# OPG053 Entry-fusion complex associated protein OPG083, Vaccinia virus [P24361]

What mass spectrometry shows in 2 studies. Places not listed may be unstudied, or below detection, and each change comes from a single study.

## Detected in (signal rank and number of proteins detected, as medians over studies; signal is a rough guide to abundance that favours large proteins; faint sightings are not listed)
  HFFF-TERT fibroblasts (Homo sapiens with Vaccinia virus) — no. 4000 of 7200 (1 study)

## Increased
  human HFFF-TERT fibroblasts | vaccinia virus 8 h vs 18 h mock | 8.6× (n=3)
  human HFFF-TERT fibroblasts | vaccinia virus 12 h vs 18 h mock | 26× (n=3)
  human HFFF-TERT fibroblasts | vaccinia virus 18 h vs 18 h mock | 36× (n=3)
  human PANC-1 pancreatic carcinoma cells | vvDD-IL15 vaccinia virus infection vs mock | 28× (n=4)
  human PANC-1 pancreatic carcinoma cells | vvDD-IL2 vaccinia virus infection vs mock | 26× (n=4)

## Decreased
  human HFFF-TERT fibroblasts | MG132 (from 2 h after infection) vs no MG132, in vaccinia virus infection at 12 h | 2.2× (n=3)